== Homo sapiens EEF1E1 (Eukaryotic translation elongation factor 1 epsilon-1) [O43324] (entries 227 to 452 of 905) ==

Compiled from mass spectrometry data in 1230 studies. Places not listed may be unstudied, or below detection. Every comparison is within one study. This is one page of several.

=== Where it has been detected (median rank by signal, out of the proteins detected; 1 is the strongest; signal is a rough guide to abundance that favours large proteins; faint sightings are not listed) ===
- NALM-6 cells | #1600 of 8100 (1 study)
- AsPC-1 cells | #1300 of 5300 (2 studies, 1300 to 1400)
- A549-hACE2 cells (Homo sapiens with Severe acute respiratory syndrome coronavirus 2) | #1500 of 6700 (1 study)
- kidney tubular epithelial cells | #1800 of 9200 (1 study)
- iPSC-derived neuronal cells | #1600 of 7600 (1 study)
- DKFZ-BT66 cells | #1400 of 5700 (1 study)
- CD4+ T cells | #1600 of 7700 (3 studies, 1000 to 1900)
- skin-derived mast cells | #1200 of 4100 (1 study)
- Caki-2 cells | #1100 of 3300 (1 study)
- astrocytes (Homo sapiens with Severe acute respiratory syndrome coronavirus 2) | #1400 of 5600 (1 study)
- microglia | #1600 of 7200 (1 study)
- A549-hACE2 cells | #1500 of 6700 (1 study)
- A549 cells (Homo sapiens with Influenza B virus) | #1400 of 5300 (1 study)
- pancreatic duct-like organoids | #1300 of 5200 (2 studies, 1000 to 1700)
- HSC-6 cells | #1100 of 3200 (1 study)
- 2-cell embryo | #1500 of 6100 (1 study)
- cerebral organoids | #1500 of 6100 (7 studies, 1100 to 2800)
- pancreas | #1300 of 4500 (5 studies, 840 to 2900)
- A549 cells | #1500 of 6300 (28 studies, middle half 1000 to 1900)
- Huh7 cells (Homo sapiens with MERS coronavirus) | #1600 of 6900 (1 study)
- MDA-MB-231-LM2 cells | #1400 of 5600 (1 study)
- MM6 cells | #1500 of 5900 (1 study)
- astrocytes (Homo sapiens with Human immunodeficiency virus 1 with Severe acute respiratory syndrome coronavirus 2) | #1400 of 5600 (1 study)
- ME-1 cells | #1400 of 5800 (1 study)
- OCI-Ly1 cells | #1700 of 7900 (1 study)
- pancreatic islets | #1300 of 4700 (3 studies, 1200 to 2000)
- COR-L24 cells | #1700 of 8500 (1 study)
- seminal plasma | #530 of 780 (1 study)
- LN-229 cells | #620 of 1100 (1 study)
- iPSC-derived neurons | #1600 of 6800 (6 studies, 540 to 3400)
- GP2d cells | #1500 of 6200 (1 study)
- PANC-1 and stellate cell co-culture | #890 of 2200 (1 study)
- granulosa cells | #1200 of 4000 (4 studies, 760 to 1500)
- stratum corneum | #1100 of 3500 (1 study)
- RPE1 cells | #1200 of 3800 (4 studies, 1100 to 2000)
- LX-2 cells | #1600 of 7300 (2 studies, 1300 to 2000)
- HPAC cells | #1200 of 4100 (2 studies, 1000 to 1400)
- glioblastoma stem cells | #1100 of 3400 (1 study)
- coronary artery endothelial cells | #1200 of 3900 (4 studies, 920 to 2200)
- bone marrow leukemic blasts | #900 of 2200 (1 study)
- Tig120 fibroblasts | #1100 of 3500 (1 study)
- endometrium | #1200 of 4000 (1 study)
- KM12 cells | #1400 of 5500 (2 studies, 1300 to 1500)
- rectal cancer | #1200 of 4000 (1 study)
- JSQ-3 cells | #1100 of 3300 (1 study)
- adrenal gland | #1500 of 6300 (3 studies, 1300 to 2400)
- ES-2 cells | #1400 of 4800 (1 study)
- H1944 cells | #1000 of 2700 (1 study)
- PLB-985 cells | #1500 of 5900 (1 study)
- Expi293F cells | #1100 of 3400 (1 study)
- C1R cells | #930 of 2200 (1 study)
- intestine | #1000 of 2600 (1 study)
- ABC-1 cells | #1100 of 3300 (1 study)
- H1792 cells | #1100 of 2900 (1 study)
- MDA-MB-231 cells | #1300 of 4500 (37 studies, middle half 1100 to 1500)
- C-33 A cells | #730 of 1400 (1 study)
- ovarian tumor | #1700 of 7300 (3 studies, 1300 to 1900)
- prostate cancer organoids | #1700 of 7100 (1 study)
- EOL-1 cells | #1500 of 5900 (1 study)
- HEL92.1.7 cells | #1500 of 5800 (1 study)
- iPSC-derived cardiomyocytes | #1400 of 4600 (8 studies, middle half 1100 to 1600)
- trophoblast stem cells | #1400 of 5200 (2 studies, 750 to 2100)
- KG-1 cells | #1600 of 6000 (1 study)
- iPSC-derived astrocytes (Homo sapiens with JC polyomavirus) | #1700 of 7600 (1 study)
- HepAD38 cells | #1300 of 4400 (1 study)
- HMy2.C1R cells | #1800 of 7700 (1 study)
- CD8+ CAR-T cells | #1600 of 6400 (1 study)
- LOUCY cells | #1200 of 3600 (1 study)
- tumor pericytes | #1500 of 5600 (1 study)
- embryonic stem cells | #1700 of 7100 (6 studies, 520 to 2500)
- Huh7 cells (Homo sapiens with Poliovirus) | #860 of 1800 (1 study)
- gastric cancer cell lines | #1800 of 7500 (1 study)
- KARPAS-45 cells | #1200 of 3400 (1 study)
- SK-OV-3 cells | #1300 of 3900 (4 studies, 1100 to 1600)
- KURAMOCHI cells | #1400 of 5100 (1 study)
- brain organoids (Homo sapiens with Oropouche virus) | #1500 of 5200 (1 study)
- SU-DIPGXIII cells | #1000 of 2600 (1 study)
- SW48 cells | #1200 of 3400 (1 study)
- CCRF-CEM cells | #1200 of 3600 (1 study)
- THP-1 cells (Homo sapiens with Semliki Forest virus) | #1400 of 4900 (1 study)
- KGN cells | #1300 of 4100 (3 studies, 1200 to 1600)
- SaOS-2 cells | #1500 of 5400 (2 studies, 1200 to 1800)
- bone marrow reticulocytes | #860 of 1700 (1 study)
- NIH:OVCAR-3 cells | #1400 of 4900 (1 study)
- LNCaP AI cells | #1700 of 6700 (1 study)
- SD-1 cells | #1600 of 5700 (1 study)
- PeTa cells | #1200 of 3700 (1 study)
- HEK293T cells (Homo sapiens with Severe acute respiratory syndrome coronavirus 2) | #1500 of 5200 (1 study)
- AML cells | #1600 of 5800 (4 studies, 1300 to 2500)
- organotypic epidermis | #1700 of 6700 (1 study)
- nasal mucosa | #1300 of 4000 (1 study)
- 22Rv1 cells | #1500 of 5200 (7 studies, 590 to 2700)
- LS174T cells | #1400 of 4700 (2 studies, 1400 to 1500)
- Capan-2 cells | #1200 of 3600 (2 studies, 1000 to 1400)
- melanoma tumor | #1100 of 2700 (1 study)
- ECRF24 cells | #1200 of 3300 (1 study)
- SK-N-BE(2) cells (Homo sapiens with Human alphaherpesvirus 3) | #1600 of 5600 (1 study)
- CD4+ CAR-T cells | #1500 of 5100 (1 study)
- HBEC3-KT cells | #1400 of 4600 (1 study)
- SK-MEL-28 cells | #1800 of 7000 (2 studies, 1600 to 1900)
- bone marrow mesenchymal stem cells | #1800 of 7100 (1 study)
- HFE cells | #860 of 1700 (1 study)
- RMG-1 cells | #1100 of 2500 (1 study)
- N/TERT keratinocytes | #1400 of 4700 (1 study)
- Huh7 cells (Homo sapiens with Severe acute respiratory syndrome coronavirus 2) | #1600 of 5900 (2 studies, 1200 to 2000)
- HEL cells | #1600 of 5500 (1 study)
- liver metastasis | #1800 of 7000 (1 study)
- prostate cancer cells | #1900 of 8400 (2 studies, 1900 to 2000)
- A549 cells (Homo sapiens with Severe acute respiratory syndrome coronavirus 2) | #1400 of 4100 (4 studies, 860 to 1900)
- patient-derived glioblastoma cells | #1400 of 4100 (1 study)
- MKN45 cells | #1100 of 2400 (1 study)
- cardiac organoids | #1600 of 5200 (2 studies, 1500 to 1600)
- pericytes (Homo sapiens with Severe acute respiratory syndrome coronavirus 2) | #1700 of 6500 (1 study)
- ovarian clear cell carcinoma cells | #1700 of 6100 (1 study)
- colon goblet cells | #1800 of 6800 (1 study)
- HGEK-16 gingival keratinocytes (Homo sapiens with Aggregatibacter aphrophilus with Aggregatibacter actinomycetemcomitans) | #1200 of 3300 (1 study)
- placenta barrier model | #1800 of 7000 (1 study)
- osteoblasts | #1800 of 7100 (1 study)
- maternal-fetal contact region | #750 of 1200 (1 study)
- HPB-ALL cells | #1200 of 3200 (1 study)
- duodenum | #790 of 1300 (2 studies, 780 to 810)
- KYSE-270 cells | #2000 of 8300 (1 study)
- anterior lens capsule | #1600 of 5500 (1 study)
- HFF-1 cells (Homo sapiens with Human betaherpesvirus 5) | #1600 of 5100 (1 study)
- endothelial colony forming cells | #2000 of 8300 (1 study)
- UM-UC-3 cells | #1400 of 4100 (2 studies, 830 to 2000)
- pancreatic β-like cell spheroids | #1100 of 2400 (1 study)
- UT-7 cells | #1700 of 5900 (1 study)
- PNT1A cells | #1600 of 5300 (1 study)
- HGEK-16 gingival keratinocytes (Homo sapiens with Aggregatibacter actinomycetemcomitans) | #1300 of 3300 (1 study)
- ALL-SIL cells | #1300 of 3300 (1 study)
- A431/CCKBR cells | #1300 of 3500 (1 study)
- QBI-293 cells | #1800 of 7000 (1 study)
- RS4;11 cells | #1700 of 5800 (1 study)
- 2102Ep cells | #1200 of 3200 (1 study)
- HPNE cells | #1600 of 4900 (1 study)
- K029A cells | #1800 of 6600 (1 study)
- urothelial tumoroids | #1400 of 3800 (1 study)
- urothelial tumor cells | #1400 of 3700 (1 study)
- neutrophils | #1300 of 3200 (3 studies, 840 to 1500)
- MCF-7 cells | #1500 of 4600 (31 studies, middle half 1000 to 1700)
- bone marrow stromal stem cells | #1400 of 3700 (1 study)
- Ewing sarcoma xenograft tumors (Homo sapiens with Mus musculus) | #1700 of 5600 (1 study)
- endothelial cells | #1500 of 4300 (1 study)
- germinal vesicle oocytes | #1700 of 6000 (1 study)
- fibroblasts | #1700 of 5700 (6 studies, 1200 to 3100)
- HGEK-16 gingival keratinocytes (Homo sapiens with Aggregatibacter aphrophilus) | #1300 of 3300 (1 study)
- HGEK-16 gingival keratinocytes | #1200 of 3100 (1 study)
- H1688 cells | #1000 of 2200 (1 study)
- brainstem organoids | #1200 of 3000 (1 study)
- bladder cancer cell lines | #1600 of 4900 (1 study)
- CFPAC-1 cells | #1000 of 2100 (1 study)
- LN-18 cells | #1100 of 2300 (1 study)
- MelJuSo cells | #1600 of 5000 (2 studies)
- dermal microvascular endothelial cells | #1800 of 6700 (2 studies, 1000 to 2600)
- colorectal cancer organoids | #1800 of 6200 (3 studies, 1200 to 2100)
- UPMD2 cells | #1300 of 3200 (1 study)
- MCF7-TR cells | #810 of 1300 (1 study)
- CHLA-266 cells | #1200 of 2700 (1 study)
- OMM2.3 cells | #1300 of 3300 (1 study)
- Calu-3 cells (Homo sapiens with Severe acute respiratory syndrome coronavirus 2) | #2000 of 7400 (3 studies, 1100 to 2700)
- Merkel cell carcinoma xenograft tumor (Homo sapiens with Mus musculus) | #2400 of 11000 (1 study)
- A549 cells (Homo sapiens with Simian adenovirus Y25 with Severe acute respiratory syndrome coronavirus 2) | #1800 of 6400 (1 study)
- LNCaP-abl cells | #990 of 1900 (1 study)
- intestinal epithelial cell monolayers | #1700 of 5500 (1 study)
- IMR-32 cells | #1300 of 3200 (1 study)
- Caco-2 cells | #1600 of 4500 (7 studies, 640 to 2400)
- brain microvascular endothelial cells | #1700 of 5100 (4 studies, 1000 to 1900)
- pancreatic neuroendocrine neoplasm | #1900 of 7000 (1 study)
- Hs 766T cells | #1100 of 2100 (1 study)
- ML-2 cells | #1800 of 5800 (1 study)
- intestinal organoid monolayers (Homo sapiens with microbial community) | #1900 of 6300 (1 study)
- HCA2 fibroblasts | #1000 of 2000 (1 study)
- Mono-Mac-6 cells | #1800 of 6000 (1 study)
- primary hepatocytes | #1700 of 5400 (2 studies, 1500 to 2000)
- PL-21 cells | #1800 of 5700 (1 study)
- gastric tumor tissue immune cells | #950 of 1600 (1 study)
- A549 cells (Homo sapiens with Human adenovirus C serotype 5) | #1800 of 5600 (1 study)
- DKFZ-BT40 cells | #1800 of 5600 (1 study)
- epidermal keratinocytes | #850 of 1300 (1 study)
- KM12C cells | #1900 of 6800 (1 study)
- 1BR3-hTERT cells | #2000 of 7400 (1 study)
- internal thoracic artery endothelial cells | #1300 of 3000 (1 study)
- naive T cells | #1700 of 5400 (1 study)
- T2 cells | #1600 of 4700 (1 study)
- BeWo b30 cells | #1500 of 4000 (1 study)
- mesenchymal stem cells | #1600 of 4800 (4 studies, 940 to 1900)
- jejunal mucosa | #1900 of 6400 (1 study)
- lentoid bodies | #2200 of 8700 (1 study)
- cultured breast cell line | #2000 of 6900 (1 study)
- RPTEC/TERT1 cells | #1400 of 3300 (2 studies, 1300 to 1400)
- pancreatic cancer cell lines | #1400 of 3500 (1 study)
- bone marrow mesenchymal progenitor cells | #1400 of 3500 (1 study)
- H1975 cells | #1300 of 3000 (1 study)
- gastric tumor tissue | #920 of 1500 (1 study)
- MD55A3 cells | #2100 of 7700 (1 study)
- exocrine pancreas parenchyma | #1200 of 2500 (1 study)
- colorectal tumor | #1700 of 5100 (4 studies, 1100 to 2000)
- Hs 578T cells | #1800 of 5600 (2 studies, 1100 to 2400)
- cancer-associated fibroblasts | #2000 of 6700 (2 studies, 1200 to 2700)
- LGG275 astrocytoma cells | #1700 of 5300 (1 study)
- myotubes | #1200 of 2500 (3 studies, 1000 to 1700)
- Huh7 cells (Homo sapiens with Zika virus) | #1000 of 1800 (1 study)
- BT-549 cells | #1800 of 5900 (4 studies, 1500 to 2000)
- liver spheroids | #1900 of 5900 (1 study)
- T cells | #1500 of 3700 (5 studies, 780 to 1700)
- mature monocyte-derived dendritic cells (Homo sapiens with human herpesvirus 1) | #1500 of 3800 (1 study)
- U2OS cells | #1700 of 5200 (18 studies, middle half 1300 to 2100)
- Caki-1 cells | #1300 of 2800 (2 studies)
- oocytes | #1100 of 1900 (1 study)
- KG-1a cells | #1900 of 6000 (1 study)
- SUP-T1 cells | #1300 of 2700 (2 studies, 1200 to 1300)
- skin fibroblasts | #1600 of 4400 (7 studies, 420 to 2000)
- 1321N1 cells | #2500 of 11000 (1 study)
- iPSC-derived endothelial cells | #2000 of 6700 (1 study)
- HSB-2 cells | #1400 of 3300 (1 study)
- SNU-387 cells | #2000 of 6300 (2 studies, 1000 to 2900)
- OCI-AML2 cells | #1800 of 5200 (2 studies, 1400 to 2100)
- astrocytes | #1600 of 4000 (3 studies, 1500 to 1600)
- adrenal medulla | #1200 of 2400 (1 study)
- memory T cells | #1800 of 5500 (1 study)
- monocytes (Homo sapiens with Zika virus) | #1300 of 2800 (1 study)
- hepatic stellate cells | #2000 of 6400 (1 study)
- diffuse intrinsic pontine glioma cells | #1300 of 2600 (1 study)
- epidermis of skin equivalent | #1500 of 3700 (1 study)
- neuroblastoma cells | #1500 of 3800 (1 study)